== 20 kDa chaperonin, chloroplastic (LOC100803033) in Glycine max ==

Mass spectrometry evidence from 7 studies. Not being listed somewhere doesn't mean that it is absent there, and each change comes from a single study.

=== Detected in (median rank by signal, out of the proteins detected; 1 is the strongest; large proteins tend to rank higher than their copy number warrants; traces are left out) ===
radicle | #230 of 3100 (1 study)
root | #340 of 5500 (1 study)
leaf | #200 of 1400 (2 studies, 72 to 330)
alternative protein food | #390 of 4300 (1 study)
leaf (Glycine max with Tetranychus urticae) | #190 of 840 (1 study)
seed | #400 of 3500 (1 study)
tofu | #270 of 1300 (1 study)
tempeh (microbial community with Glycine max) | #360 of 1100 (1 study)
miso (microbial community with Glycine max) | #780 of 1200 (1 study)